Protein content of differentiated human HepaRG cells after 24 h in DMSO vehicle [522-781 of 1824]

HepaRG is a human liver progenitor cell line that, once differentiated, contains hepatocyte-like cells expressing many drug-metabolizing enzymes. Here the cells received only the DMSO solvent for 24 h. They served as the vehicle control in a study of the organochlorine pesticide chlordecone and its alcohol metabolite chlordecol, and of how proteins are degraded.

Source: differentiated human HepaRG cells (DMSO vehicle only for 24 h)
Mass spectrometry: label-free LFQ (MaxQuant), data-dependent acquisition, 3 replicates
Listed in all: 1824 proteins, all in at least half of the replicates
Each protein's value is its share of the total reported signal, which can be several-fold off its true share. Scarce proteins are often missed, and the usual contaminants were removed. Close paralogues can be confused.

PSMC3 (26S proteasome regulatory subunit 6A) [P17980]: 360 ppm; SIAE (Sialate O-acetylesterase) [Q9HAT2]: 360 ppm; ATP5PB (ATP synthase peripheral stalk subunit b, mitochondrial) [P24539]: 360 ppm; GCLC (Glutamate--cysteine ligase catalytic subunit) [P48506]: 360 ppm; CDC42 (Cell division control protein 42 homolog) [P60953]: 360 ppm; SLC25A6 (ADP/ATP translocase 3) [P12236]: 360 ppm; PDXK (Pyridoxal kinase) [O00764]: 360 ppm; SRSF2 (Serine/arginine-rich splicing factor 2) [Q01130]: 350 ppm; RPL38 (Large ribosomal subunit protein eL38) [P63173]: 350 ppm; APEH (Acylamino-acid-releasing enzyme) [P13798]: 350 ppm; CYP4F2 (Cytochrome P450 4F2) [P78329]: 350 ppm; ABHD10 (Palmitoyl-protein thioesterase ABHD10, mitochondrial) [Q9NUJ1]: 350 ppm; MACF1 (Microtubule-actin cross-linking factor 1, isoforms 1/2/3/4/5) [Q9UPN3]: 350 ppm.
RRBP1 (Ribosome-binding protein 1) [Q9P2E9]: 350 ppm; VARS1 (Valine--tRNA ligase) [P26640]: 350 ppm; SEPTIN2 (Septin-2) [Q15019]: 350 ppm; LMAN2 (Vesicular integral-membrane protein VIP36) [Q12907]: 350 ppm; HEXB (Beta-hexosaminidase subunit beta) [P07686]: 350 ppm; AK3 (GTP:AMP phosphotransferase AK3, mitochondrial) [Q9UIJ7]: 350 ppm; XRCC6 (X-ray repair cross-complementing protein 6) [P12956]: 350 ppm; CD44 (CD44 antigen) [P16070]: 340 ppm; CREG1 (Protein CREG1) [O75629]: 340 ppm; CSRP1 (Cysteine and glycine-rich protein 1) [P21291]: 340 ppm; ACADL (Long-chain specific acyl-CoA dehydrogenase, mitochondrial) [P28330]: 340 ppm; SFXN1 (Sideroflexin-1) [Q9H9B4]: 340 ppm; SEPTIN7 (Septin-7) [Q16181]: 340 ppm.
FMO3 (Flavin-containing monooxygenase 3) [P31513]: 340 ppm; NHERF1 (Na(+)/H(+) exchange regulatory cofactor NHE-RF1) [O14745]: 340 ppm; NIT2 (Omega-amidase NIT2) [Q9NQR4]: 340 ppm; SH3BGRL3 (SH3 domain-binding glutamic acid-rich-like protein 3) [Q9H299]: 340 ppm; NDUFB10 (NADH dehydrogenase [ubiquinone] 1 beta subcomplex subunit 10) [O96000]: 340 ppm; AP2B1 (AP-2 complex subunit beta) [P63010]: 340 ppm; EEF1A2 (Elongation factor 1-alpha 2) [Q05639]: 340 ppm; H2BC13/H2BC14/H2BC15/… (Histone H2B type 1-L) [Q99880]: 340 ppm; RPN2 (Dolichyl-diphosphooligosaccharide--protein glycosyltransferase subunit 2) [P04844]: 340 ppm; TIMM13 (Mitochondrial import inner membrane translocase subunit Tim13) [Q9Y5L4]: 340 ppm; SCO1 (Protein SCO1 homolog, mitochondrial) [O75880]: 340 ppm; FAHD1 (Oxaloacetate tautomerase FAHD1, mitochondrial) [Q6P587]: 340 ppm; UGT2B4 (UDP-glucuronosyltransferase 2B4) [P06133]: 330 ppm.
GCLM (Glutamate--cysteine ligase regulatory subunit) [P48507]: 330 ppm; HSDL2 (Hydroxysteroid dehydrogenase-like protein 2) [Q6YN16]: 330 ppm; GCSH (Glycine cleavage system H protein, mitochondrial) [P23434]: 330 ppm; RPS29 (Small ribosomal subunit protein uS14) [P62273]: 330 ppm; PDHA1 (Pyruvate dehydrogenase E1 component subunit alpha, somatic form, mitochondrial) [P08559]: 330 ppm; IARS2 (Isoleucine--tRNA ligase, mitochondrial) [Q9NSE4]: 330 ppm; CHCHD3 (MICOS complex subunit MIC19) [Q9NX63]: 330 ppm; HNRNPU (Heterogeneous nuclear ribonucleoprotein U) [Q00839]: 330 ppm; GSTT1 (Glutathione S-transferase theta-1) [P30711]: 330 ppm; LRPPRC (Leucine-rich PPR motif-containing protein, mitochondrial) [P42704]: 330 ppm; SRSF1 (Serine/arginine-rich splicing factor 1) [Q07955]: 330 ppm; ATP5MF (ATP synthase F(0) complex subunit f, mitochondrial) [P56134]: 330 ppm; LASP1 (LIM and SH3 domain protein 1) [Q14847]: 330 ppm.
ETHE1 (Persulfide dioxygenase ETHE1, mitochondrial) [O95571]: 320 ppm; APOE (Apolipoprotein E) [P02649]: 320 ppm; MYDGF (Myeloid-derived growth factor) [Q969H8]: 320 ppm; BCKDHB (2-oxoisovalerate dehydrogenase subunit beta, mitochondrial) [P21953]: 320 ppm; PSMD4 (26S proteasome non-ATPase regulatory subunit 4) [P55036]: 320 ppm; NUDT5 (ADP-sugar pyrophosphatase) [Q9UKK9]: 320 ppm; NDUFA5 (NADH dehydrogenase [ubiquinone] 1 alpha subcomplex subunit 5) [Q16718]: 320 ppm; PSMA3 (Proteasome subunit alpha type-3) [P25788]: 320 ppm; RAP1B/RAP1BL (Ras-related protein Rap-1b) [P61224]: 320 ppm; ACADSB (Short/branched chain specific acyl-CoA dehydrogenase, mitochondrial) [P45954]: 320 ppm; DLAT (Dihydrolipoyllysine-residue acetyltransferase component of pyruvate dehydrogenase complex, mitochondrial) [P10515]: 320 ppm; SEPTIN9 (Septin-9) [Q9UHD8]: 320 ppm; SLIRP (SRA stem-loop-interacting RNA-binding protein, mitochondrial) [Q9GZT3]: 320 ppm.
ARCN1 (Coatomer subunit delta) [P48444]: 310 ppm; ARHGDIA (Rho GDP-dissociation inhibitor 1) [P52565]: 310 ppm; ATP6V1A (V-type proton ATPase catalytic subunit A) [P38606]: 310 ppm; TLN1 (Talin-1) [Q9Y490]: 310 ppm; YWHAH (14-3-3 protein eta) [Q04917]: 310 ppm; GMFB (Glia maturation factor beta) [P60983]: 310 ppm; ATIC (Bifunctional purine biosynthesis protein ATIC) [P31939]: 310 ppm; MTTP (Microsomal triglyceride transfer protein large subunit) [P55157]: 310 ppm; GUSB (Beta-glucuronidase) [P08236]: 310 ppm; RTCB (RNA-splicing ligase RtcB homolog) [Q9Y3I0]: 310 ppm; GSS (Glutathione synthetase) [P48637]: 300 ppm; GCHFR (GTP cyclohydrolase 1 feedback regulatory protein) [P30047]: 300 ppm; TAF15 (TATA-binding protein-associated factor 2N) [Q92804]: 300 ppm.
NARS1 (Asparagine--tRNA ligase, cytoplasmic) [O43776]: 300 ppm; FKBP1A (Peptidyl-prolyl cis-trans isomerase FKBP1A) [P62942]: 300 ppm; PABPC1/PABPC3 (Polyadenylate-binding protein 1) [P11940]: 300 ppm; ANP32A (Acidic leucine-rich nuclear phosphoprotein 32 family member A) [P39687]: 300 ppm; OCIAD1 (OCIA domain-containing protein 1) [Q9NX40]: 300 ppm; TRIM28 (Transcription intermediary factor 1-beta) [Q13263]: 300 ppm; HLA-C (HLA class I histocompatibility antigen, C alpha chain) [P10321]: 300 ppm; SRI (Sorcin) [P30626]: 300 ppm; STIP1 (Stress-induced-phosphoprotein 1) [P31948]: 300 ppm; AP3B1 (AP-3 complex subunit beta-1) [O00203]: 300 ppm; RPL39P5/RPL39 (Putative ribosomal protein eL39-like 5) [Q59GN2]: 300 ppm; BCAT2 (Branched-chain-amino-acid aminotransferase, mitochondrial) [O15382]: 290 ppm; GARS1 (Glycine--tRNA ligase) [P41250]: 290 ppm.
PTGES2 (Prostaglandin E synthase 2) [Q9H7Z7]: 290 ppm; NPC2 (NPC intracellular cholesterol transporter 2) [P61916]: 290 ppm; BAX (Apoptosis regulator BAX) [Q07812]: 290 ppm; GALK1 (Galactokinase) [P51570]: 290 ppm; SEC23A (Protein transport protein Sec23A) [Q15436]: 290 ppm; RHOC (Rho-related GTP-binding protein RhoC) [P08134]: 290 ppm; CAPZA1 (F-actin-capping protein subunit alpha-1) [P52907]: 290 ppm; FKBP3 (Peptidyl-prolyl cis-trans isomerase FKBP3) [Q00688]: 290 ppm; PLEKHG1 (Pleckstrin homology domain-containing family G member 1) [Q9ULL1]: 290 ppm; BPHL (Serine hydrolase BPHL) [Q86WA6]: 290 ppm; PA2G4 (Proliferation-associated protein 2G4) [Q9UQ80]: 290 ppm; NAP1L1 (Nucleosome assembly protein 1-like 1) [P55209]: 290 ppm; H2AC6/H2AC25/H2AC4/… (Histone H2A type 1-C) [Q93077]: 280 ppm.
TOLLIP (Toll-interacting protein) [Q9H0E2]: 280 ppm; MVP (Major vault protein) [Q14764]: 280 ppm; RPL30 (Large ribosomal subunit protein eL30) [P62888]: 280 ppm; DYNC1I2 (Cytoplasmic dynein 1 intermediate chain 2) [Q13409]: 280 ppm; CAPZA2 (F-actin-capping protein subunit alpha-2) [P47755]: 280 ppm; SFPQ (Splicing factor, proline- and glutamine-rich) [P23246]: 280 ppm; ERP44 (Endoplasmic reticulum resident protein 44) [Q9BS26]: 280 ppm; ACP1 (Low molecular weight phosphotyrosine protein phosphatase) [P24666]: 280 ppm; ECHDC2 (Enoyl-CoA hydratase domain-containing protein 2, mitochondrial) [Q86YB7]: 280 ppm; AGMAT (Guanidino acid hydrolase, mitochondrial) [Q9BSE5]: 280 ppm; ANXA7 (Annexin A7) [P20073]: 280 ppm; RANBP1 (Ran-specific GTPase-activating protein) [P43487]: 280 ppm; TMED7 (Transmembrane emp24 domain-containing protein 7) [Q9Y3B3]: 270 ppm.
PPP2R1A (Serine/threonine-protein phosphatase 2A 65 kDa regulatory subunit A alpha isoform) [P30153]: 270 ppm; ALDH5A1 (Succinate-semialdehyde dehydrogenase, mitochondrial) [P51649]: 270 ppm; GALE (UDP-glucose 4-epimerase) [Q14376]: 270 ppm; PGLS (6-phosphogluconolactonase) [O95336]: 270 ppm; FABP1 (Fatty acid-binding protein, liver) [P07148]: 270 ppm; BCAP31 (B-cell receptor-associated protein 31) [P51572]: 270 ppm; LTA4H (Leukotriene A-4 hydrolase) [P09960]: 270 ppm; CALD1 (Caldesmon) [Q05682]: 270 ppm; PDCD6IP (Programmed cell death 6-interacting protein) [Q8WUM4]: 270 ppm; ATOX1 (Copper transport protein ATOX1) [O00244]: 270 ppm; RPS27L (Ribosomal protein eS27-like) [Q71UM5]: 270 ppm; COASY (Bifunctional coenzyme A synthase) [Q13057]: 270 ppm; RNH1 (Ribonuclease inhibitor) [P13489]: 270 ppm.
ACSL4 (Long-chain-fatty-acid--CoA ligase 4) [O60488]: 270 ppm; ALCAM (CD166 antigen) [Q13740]: 270 ppm; AFG3L2 (Mitochondrial inner membrane m-AAA protease component AFG3L2) [Q9Y4W6]: 270 ppm; PYGL (Glycogen phosphorylase, liver form) [P06737]: 270 ppm; KHSRP (Far upstream element-binding protein 2) [Q92945]: 270 ppm; ANXA11 (Annexin A11) [P50995]: 260 ppm; LRP1 (Prolow-density lipoprotein receptor-related protein 1) [Q07954]: 260 ppm; COPG1 (Coatomer subunit gamma-1) [Q9Y678]: 260 ppm; EIF3A (Eukaryotic translation initiation factor 3 subunit A) [Q14152]: 260 ppm; DDX39B/DDX39A (Spliceosome RNA helicase DDX39B) [Q13838]: 260 ppm; APEX1 (DNA repair nuclease/redox regulator APEX1) [P27695]: 260 ppm; HAGH (Hydroxyacylglutathione hydrolase, mitochondrial) [Q16775]: 260 ppm; PRDX4 (Peroxiredoxin-4) [Q13162]: 260 ppm.
PCMT1 (Protein-L-isoaspartate(D-aspartate) O-methyltransferase) [P22061]: 260 ppm; SRPRB (Signal recognition particle receptor subunit beta) [Q9Y5M8]: 260 ppm; ST13/ST13P5/ST13P4 (Hsc70-interacting protein) [P50502]: 260 ppm; FUBP1 (Far upstream element-binding protein 1) [Q96AE4]: 260 ppm; RPS27A (Ubiquitin-ribosomal protein eS31 fusion protein) [P62979]: 260 ppm; H6PD (GDH/6PGL endoplasmic bifunctional protein) [O95479]: 260 ppm; ADH6 (Alcohol dehydrogenase 6) [P28332]: 260 ppm; STOML2 (Stomatin-like protein 2, mitochondrial) [Q9UJZ1]: 260 ppm; HNRNPH1 (Heterogeneous nuclear ribonucleoprotein H) [P31943]: 260 ppm; RPS26/RPS26P11 (Small ribosomal subunit protein eS26) [P62854]: 250 ppm; LACTB2 (Endoribonuclease LACTB2) [Q53H82]: 250 ppm; DPP3 (Dipeptidyl peptidase 3) [Q9NY33]: 250 ppm; TFAM (Transcription factor A, mitochondrial) [Q00059]: 250 ppm.
COPA (Coatomer subunit alpha) [P53621]: 250 ppm; ACTR1A (Alpha-centractin) [P61163]: 250 ppm; REEP6 (Receptor expression-enhancing protein 6) [Q96HR9]: 250 ppm; EZR (Ezrin) [P15311]: 250 ppm; LDHD (Probable D-lactate dehydrogenase, mitochondrial) [Q86WU2]: 250 ppm; CAPN1 (Calpain-1 catalytic subunit) [P07384]: 250 ppm; DHCR7 (7-dehydrocholesterol reductase) [Q9UBM7]: 250 ppm; CDC37 (Hsp90 co-chaperone Cdc37) [Q16543]: 250 ppm; SLC25A10 (Mitochondrial dicarboxylate carrier) [Q9UBX3]: 250 ppm; MCEE (Methylmalonyl-CoA epimerase, mitochondrial) [Q96PE7]: 250 ppm; CTSL (Procathepsin L) [P07711]: 250 ppm; RTRAF (RNA transcription, translation and transport factor protein) [Q9Y224]: 250 ppm; RHOA (Transforming protein RhoA) [P61586]: 250 ppm.
HNRNPA3 (Heterogeneous nuclear ribonucleoprotein A3) [P51991]: 250 ppm; SNF8 (Vacuolar-sorting protein SNF8) [Q96H20]: 250 ppm; LACTB (Serine beta-lactamase-like protein LACTB, mitochondrial) [P83111]: 250 ppm; PHPT1 (14 kDa phosphohistidine phosphatase) [Q9NRX4]: 250 ppm; CPT1A (Carnitine O-palmitoyltransferase 1, liver isoform) [P50416]: 250 ppm; SUB1 (Activated RNA polymerase II transcriptional coactivator p15) [P53999]: 240 ppm; CYC1 (Cytochrome c1, heme protein, mitochondrial) [P08574]: 240 ppm; RAB1A (Ras-related protein Rab-1A) [P62820]: 240 ppm; CA2 (Carbonic anhydrase 2) [P00918]: 240 ppm; PPP2CA/PPP2CB (Serine/threonine-protein phosphatase 2A catalytic subunit alpha isoform) [P67775]: 240 ppm; DHODH (Dihydroorotate dehydrogenase (quinone), mitochondrial) [Q02127]: 240 ppm; PDZD2 (PDZ domain-containing protein 2) [O15018]: 240 ppm; OTUB1 (Ubiquitin thioesterase OTUB1) [Q96FW1]: 240 ppm.
VCL (Vinculin) [P18206]: 240 ppm; PRPS1 (Ribose-phosphate pyrophosphokinase 1) [P60891]: 240 ppm; MAP4 (Microtubule-associated protein 4) [P27816]: 240 ppm; KGD4 (Alpha-ketoglutarate dehydrogenase component 4) [P82909]: 240 ppm; GLB1 (Beta-galactosidase) [P16278]: 240 ppm; MAPK1 (Mitogen-activated protein kinase 1) [P28482]: 240 ppm; PSMC5 (26S proteasome regulatory subunit 8) [P62195]: 240 ppm; FAM162A (Protein FAM162A) [Q96A26]: 240 ppm; RPL29 (Large ribosomal subunit protein eL29) [P47914]: 240 ppm; SARS1 (Serine--tRNA ligase, cytoplasmic) [P49591]: 240 ppm; ATP5F1E/ATP5F1EP2 (ATP synthase F(1) complex subunit epsilon, mitochondrial) [P56381]: 230 ppm; STARD10 (START domain-containing protein 10) [Q9Y365]: 230 ppm; ELOC (Elongin-C) [Q15369]: 230 ppm.
PSMC6 (26S proteasome regulatory subunit 10B) [P62333]: 230 ppm; PTGR2 (Prostaglandin reductase 2) [Q8N8N7]: 230 ppm; PSMB6 (Proteasome subunit beta type-6) [P28072]: 230 ppm; NUDC (Nuclear migration protein nudC) [Q9Y266]: 230 ppm; UGT2A3 (UDP-glucuronosyltransferase 2A3) [Q6UWM9]: 230 ppm; RAB6A/RAB6B (Ras-related protein Rab-6A) [P20340]: 230 ppm; COA3 (Cytochrome c oxidase assembly factor 3 homolog, mitochondrial) [Q9Y2R0]: 230 ppm; NEDD8 (Ubiquitin-like protein NEDD8) [Q15843]: 230 ppm; ZYX (Zyxin) [Q15942]: 230 ppm; BTF3L4 (Transcription factor BTF3 homolog 4) [Q96K17]: 230 ppm; G3BP1 (Ras GTPase-activating protein-binding protein 1) [Q13283]: 230 ppm; CTSC (Dipeptidyl peptidase 1) [P53634]: 230 ppm; EIF6 (Eukaryotic translation initiation factor 6) [P56537]: 230 ppm.
ADI1 (Acireductone dioxygenase) [Q9BV57]: 230 ppm; FLNA (Filamin-A) [P21333]: 230 ppm; PIR (Pirin) [O00625]: 230 ppm; GGH (Gamma-glutamyl hydrolase) [Q92820]: 230 ppm; RALA/RALB (Ras-related protein Ral-A) [P11233]: 230 ppm; ARPC1B (Actin-related protein 2/3 complex subunit 1B) [O15143]: 230 ppm; TPD52L2 (Tumor protein D54) [O43399]: 230 ppm; HSD17B6 (17-beta-hydroxysteroid dehydrogenase type 6) [O14756]: 220 ppm; RAB11B/RAB11A (Ras-related protein Rab-11B) [Q15907]: 220 ppm; HSP90AB2P (Putative heat shock protein HSP 90-beta 2) [Q58FF8]: 220 ppm; PBLD (Phenazine biosynthesis-like domain-containing protein) [P30039]: 220 ppm; ARPC3 (Actin-related protein 2/3 complex subunit 3) [O15145]: 220 ppm; MICOS13 (MICOS complex subunit MIC13) [Q5XKP0]: 220 ppm.
ARPC5 (Actin-related protein 2/3 complex subunit 5) [O15511]: 220 ppm; NUCB1 (Nucleobindin-1) [Q02818]: 220 ppm; CRK (Adapter molecule crk) [P46108]: 220 ppm; CBX3 (Chromobox protein homolog 3) [Q13185]: 220 ppm; EIF4G1 (Eukaryotic translation initiation factor 4 gamma 1) [Q04637]: 220 ppm; SRP9 (Signal recognition particle 9 kDa protein) [P49458]: 220 ppm; SEC31A (Protein transport protein Sec31A) [O94979]: 220 ppm; NDUFA2 (NADH dehydrogenase [ubiquinone] 1 alpha subcomplex subunit 2) [O43678]: 220 ppm; CRAT (Carnitine O-acetyltransferase) [P43155]: 220 ppm; MAT2B (Methionine adenosyltransferase 2 subunit beta) [Q9NZL9]: 220 ppm; COPB1 (Coatomer subunit beta) [P53618]: 220 ppm; VDAC3 (Non-selective voltage-gated ion channel VDAC3) [Q9Y277]: 220 ppm; DBT (Lipoamide acyltransferase component of branched-chain alpha-keto acid dehydrogenase complex, mitochondrial) [P11182]: 220 ppm.
SDSL (Serine dehydratase-like) [Q96GA7]: 220 ppm; HSPH1 (Heat shock protein 105 kDa) [Q92598]: 220 ppm; RNPEP (Aminopeptidase B) [Q9H4A4]: 220 ppm; STBD1 (Starch-binding domain-containing protein 1) [O95210]: 220 ppm; RAB10 (Ras-related protein Rab-10) [P61026]: 220 ppm; PIPOX (Peroxisomal sarcosine oxidase) [Q9P0Z9]: 220 ppm; LONP1 (Lon protease homolog, mitochondrial) [P36776]: 220 ppm; PGRMC1 (Membrane-associated progesterone receptor component 1) [O00264]: 220 ppm; PSMB7 (Proteasome subunit beta type-7) [Q99436]: 220 ppm; HNRNPM (Heterogeneous nuclear ribonucleoprotein M) [P52272]: 220 ppm; ACOX1 (Peroxisomal acyl-coenzyme A oxidase 1) [Q15067]: 220 ppm; SLC25A24 (Mitochondrial adenyl nucleotide antiporter SLC25A24) [Q6NUK1]: 210 ppm; APOL2 (Apolipoprotein L2) [Q9BQE5]: 210 ppm.
PDZK1/PDZK1P1 (Na(+)/H(+) exchange regulatory cofactor NHE-RF3) [Q5T2W1]: 210 ppm; RARS1 (Arginine--tRNA ligase, cytoplasmic) [P54136]: 210 ppm; HSPA4 (Heat shock 70 kDa protein 4) [P34932]: 210 ppm; TOMM70 (Mitochondrial import receptor subunit TOM70) [O94826]: 210 ppm; CLTA (Clathrin light chain A) [P09496]: 210 ppm; TMEM205 (Transmembrane protein 205) [Q6UW68]: 210 ppm; CALU (Calumenin) [O43852]: 210 ppm; GLOD4 (Glyoxalase domain-containing protein 4) [Q9HC38]: 210 ppm; PKLR (Pyruvate kinase PKLR) [P30613]: 210 ppm; MGST3 (Glutathione S-transferase 3, mitochondrial) [O14880]: 210 ppm; SUCLA2 (Succinate--CoA ligase [ADP-forming] subunit beta, mitochondrial) [Q9P2R7]: 210 ppm; PCNA (Proliferating cell nuclear antigen) [P12004]: 210 ppm; HDHD3 (Haloacid dehalogenase-like hydrolase domain-containing protein 3) [Q9BSH5]: 210 ppm.